**Proteins of whole Treponema denticola ATCC 35405 cells (rows 1–179 of 1258)**

Treponema denticola is an oral spirochete linked to periodontitis. Like other treponemes, it has an unusual, fragile outer membrane that carries few beta-barrel proteins and many lipoproteins. Cultured cells, intact or lysed and with or without proteinase K treatment, were analysed here and pooled; comparing protease-treated intact and lysed cells helps show which proteins are exposed on the cell surface.

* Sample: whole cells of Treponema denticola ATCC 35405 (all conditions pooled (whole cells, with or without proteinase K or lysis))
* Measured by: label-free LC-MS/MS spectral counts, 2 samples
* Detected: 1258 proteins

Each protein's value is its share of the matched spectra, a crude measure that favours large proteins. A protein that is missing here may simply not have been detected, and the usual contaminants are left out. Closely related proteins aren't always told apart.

symbol	protein name	abundance (%)
cfpA	Cytoplasmic filament protein A	1.1
TDE_0665	Pyruvate ferredoxin/flavodoxin oxidoreductase family protein	1
TDE_0405	Major outer sheath protein	0.63
TDE_0844	Pyruvate, phosphate dikinase	0.61
tuf	Elongation factor Tu	0.56
TDE_0985	Oligopeptide/dipeptide ABC transporter, periplasmic peptide-binding protein, putative	0.55
oppA	Peptide ABC transporter, peptide-binding protein OppA	0.52
ppdK	Pyruvate, phosphate dikinase	0.52
TDE_2708	Uncharacterized protein	0.49
TDE_1072	Lipoprotein, putative	0.48
TDE_2137	Alpha-2-macroglobulin family protein	0.47
glyA	Serine hydroxymethyltransferase	0.47
TDE_2194	8-amino-7-oxononanoate synthase	0.46
groEL	Chaperonin GroEL	0.46
TDE_2056	Outer membrane hemin-binding protein A	0.45
rpoB	DNA-directed RNA polymerase subunit beta	0.43
tnaA	Tryptophanase	0.41
grdB-2	Glycine reductase complex selenoprotein GrdB2	0.4
gcvPB	Probable glycine dehydrogenase (decarboxylating) subunit 2	0.4
flaA	Flagellar filament outer layer protein	0.39
TDE_1658	peptidylprolyl isomerase	0.39
prcA	Protease complex-associated polypeptide	0.38
rpoC	DNA-directed RNA polymerase subunit beta'	0.38
hutU	Urocanate hydratase	0.38
grdC	Glycine reductase complex protein GrdC	0.38
TDE_0186	Lipoprotein	0.38
TDE_2293	Uncharacterized protein	0.37
fhs	Formate--tetrahydrofolate ligase	0.36
TDE_1273	Oligopeptide/dipeptide ABC transporter, peptide-binding protein	0.36
greA	Transcription elongation factor GreA	0.36
TDE_2235	methylaspartate ammonia-lyase	0.36
TDE_2693	Ankyrin repeat protein	0.35
TDE_2198	Pyruvate-ferredoxin oxidoreductase	0.34
cmk	Cytidylate kinase	0.34
tpl	Tyrosine phenol-lyase	0.34
TDE_2028	OmpA family protein	0.33
TDE_0100	Peptidase S9 prolyl oligopeptidase catalytic domain-containing protein	0.33
TDE_0386	ABC transporter, periplasmic substrate-binding protein	0.32
hbpB	Hemin-binding protein B	0.32
gcvP1	Glycine cleavage system P protein, subunit 1	0.32
arcB	Ornithine carbamoyltransferase, catabolic	0.32
TDE_0389	(R)-2-hydroxyglutaryl-CoA dehydratase, beta subunit, putative	0.32
cheA	Chemotaxis protein CheA	0.32
dnaK	Chaperone protein DnaK	0.32
TDE_1475	Flagellin	0.32
TDE_0947	Elongation factor G	0.31
TDE_2188	Lipoprotein	0.31
TDE_2738	Oligoendopeptidase F, putative	0.31
fusA2	Elongation factor G 2	0.31
htpG	Chaperone protein HtpG	0.31
TDE_0942	Long-chain-fatty-acid--CoA ligase, putative	0.31
TDE_2257	5'-nucleotidase family protein	0.3
pepF	Oligopeptidase F	0.3
TDE_2446	Malate dehydrogenase	0.29
TDE_1950	Membrane lipoprotein TmpC, putative	0.29
gcvT	aminomethyltransferase	0.28
pepA	Probable cytosol aminopeptidase	0.28
clpB	Chaperone protein ClpB	0.28
grdE-2	Glycine reductase complex proprotein GrdE2	0.28
TDE_1558	YD repeat protein	0.27
ackA	Acetate kinase	0.27
TDE_0153	Coenzyme A disulfide reductase, putative	0.27
TDE_2699	Antigen, putative	0.27
TDE_1004	Flagellin	0.26
TDE_2735	Surface antigen, putative	0.26
TDE_2709	BNR domain protein	0.26
TDE_2369	Conserved domain protein	0.25
TDE_1109	ornithine decarboxylase	0.25
TDE_2589	M18 family aminopeptidase	0.25
TDE_0296	glutamate formimidoyltransferase	0.25
TDE_2694	VWFA domain-containing protein	0.25
glmE	Glutamate mutase epsilon subunit	0.25
eno	Enolase	0.25
TDE_2001	Oligoendopeptidase F, putative	0.25
tkt	Transketolase	0.24
TDE_2390	Lipoprotein	0.24
TDE_0626	Lipoprotein	0.24
TDE_1195	prolyl oligopeptidase	0.24
TDE_2401	NAD-dependent epimerase/dehydratase domain-containing protein	0.24
TDE_1482	Peptidase, M24 family protein	0.24
fda	Fructose-bisphosphate aldolase class 1	0.24
gltA	Glutamate synthase (NADPH), homotetrameric	0.24
hisS	Histidine--tRNA ligase	0.23
TDE_1127	TPR domain protein	0.23
TDE_1409	Flagellar filament outer layer protein FlaA, putative	0.23
gap	Glyceraldehyde-3-phosphate dehydrogenase	0.23
megL	L-methionine gamma-lyase	0.23
pntC	Bifunctional 2-aminoethylphosphonate cytidylyltransferase/aminotransferase	0.23
thrS	Threonine--tRNA ligase	0.23
tsf	Elongation factor Ts	0.23
TDE_0843	Uncharacterized protein	0.23
trxA	Thioredoxin	0.22
pepT	Peptidase T	0.22
TDE_2601	Outer membrane protein assembly factor BamA	0.22
metG	Methionine--tRNA ligase	0.22
glyQS	Glycine--tRNA ligase	0.22
TDE_0829	M18 family aminopeptidase	0.22
TDE_1664	Conserved domain protein	0.22
TDE_0018	LysM domain protein	0.21
secA	Protein translocase subunit SecA	0.21
ptrB	Protease II	0.21
TDE_0139	Lipoprotein	0.21
TDE_1477	Flagellin	0.2
TDE_2337	Aminopeptidase	0.2
TDE_1413	phosphoenolpyruvate mutase	0.2
TDE_2300	Trypsin domain/PDZ domain protein	0.2
TDE_1408	Flagellar filament outer layer protein FlaA, putative	0.2
folD	Bifunctional protein FolD	0.2
TDE_1742	AMP-binding enzyme family protein	0.2
TDE_2406	TldD/PmbA family protein	0.2
tig	Trigger factor	0.2
TDE_2737	Conserved domain protein	0.2
hutI	Imidazolonepropionase	0.19
TDE_2779	Uncharacterized protein	0.19
TDE_1078	Metallo-beta-lactamase family protein	0.19
TDE_2508	Outer membrane protein beta-barrel domain-containing protein	0.19
TDE_2549	Methyl-accepting chemotaxis protein	0.19
atpB	V-type ATP synthase beta chain	0.19
TDE_2210	DUF1565 domain-containing protein	0.19
TDE_1292	TldD/PmbA family protein	0.19
atpA	V-type ATP synthase alpha chain	0.19
pnp	Polyribonucleotide nucleotidyltransferase	0.19
TDE_0009	BON domain-containing protein	0.18
TDE_1993	Aspartate ammonia-lyase, putative	0.18
TDE_2540	Lipoprotein, putative	0.18
guaB	Inosine-5'-monophosphate dehydrogenase	0.18
ileS	Isoleucine--tRNA ligase	0.18
pta	Phosphate acetyltransferase	0.18
TDE_1728	Serine protease	0.18
TDE_1012	Tex protein, putative	0.18
pgk	Phosphoglycerate kinase	0.18
TDE_0748	Iron compound ABC transporter, periplasmic iron compound-binding protein, putative	0.18
TDE_0468	Uncharacterized protein TP-0789 domain-containing protein	0.18
TDE_1190	Lipoprotein	0.18
TDE_0040	AMP-binding protein	0.18
fusA1	Elongation factor G 1	0.18
TDE_0951	Lipoprotein, putative	0.17
asnS	Asparagine--tRNA ligase	0.17
TDE_1669	cysteine-S-conjugate beta-lyase	0.17
TDE_0731	Lipoprotein	0.17
grdD	Glycine reductase complex protein GrdD	0.17
rpsB	Small ribosomal subunit protein uS2	0.17
cheY	Chemotaxis protein CheY	0.17
fabV	Trans-2-enoyl-CoA reductase [NADH]	0.17
TDE_2178	EF-hand domain-containing protein	0.17
TDE_1580	TIGR03545 family protein	0.16
TDE_0704	SPFH domain/Band 7 family protein	0.16
TDE_0401	Adenylate/guanylate cyclase catalytic domain protein	0.16
aspS	Aspartate--tRNA(Asp/Asn) ligase	0.16
rplA	Large ribosomal subunit protein uL1	0.16
secD	Protein translocase subunit SecD	0.16
TDE_2566	Conserved domain protein	0.16
TDE_1986	Adenylate cyclase, putative	0.16
topA	DNA topoisomerase 1	0.16
TDE_2234	Iron compound ABC transporter, periplasmic iron compound-binding protein, putative	0.16
arcC	Carbamate kinase	0.16
TDE_1998	Phosphohexose mutase family protein	0.16
TDE_1293	TldD/PmbA family protein	0.16
TDE_2671	DUF4139 domain-containing protein	0.16
mglB	Galactose/glucose-binding lipoprotein	0.16
TDE_2167	Pyridine nucleotide-disulphide oxidoreductase family protein	0.16
TDE_2432	Treponemal membrane protein, putative	0.15
cheW-1	Chemotaxis protein CheW	0.15
TDE_0434	Rubrerythrin	0.15
TDE_0705	SPFH domain/Band 7 family protein	0.15
pyk	Pyruvate kinase	0.15
TDE_1654	ATP-dependent helicase HrpA, putative	0.15
TDE_2289	Phosphoribulokinase/uridine kinase family protein	0.15
rplJ	Large ribosomal subunit protein uL10	0.15
TDE_0398	Oligopeptide/dipeptide ABC transporter, periplasmic peptide-binding protein	0.15
TDE_2228	Cytosol non-specific dipeptidase	0.15
pdxS	Pyridoxal 5'-phosphate synthase subunit PdxS	0.15
TDE_1985	FecR protein domain-containing protein	0.14
TDE_1000	3-hydroxyacid dehydrogenase family protein	0.14
tpiA	Triosephosphate isomerase	0.14
rplB	Large ribosomal subunit protein uL2	0.14
TDE_2270	Methyl-accepting chemotaxis protein	0.14
TDE_1481	N-acetyltransferase domain-containing protein	0.14
rplY	Large ribosomal subunit protein bL25	0.14

Cytoplasmic filament protein CfpA and the major outer sheath protein Msp sit near the top, alongside the periplasmic flagellar filament proteins FlaA and flagellin. Amino-acid fermentation enzymes typical of this anaerobe rank highly, including glycine reductase components, tryptophanase, tyrosine phenol-lyase and urocanate hydratase. Surface-associated factors such as the dentilisin complex protein PrcA and the hemin-binding proteins HbpA and HbpB are also prominent.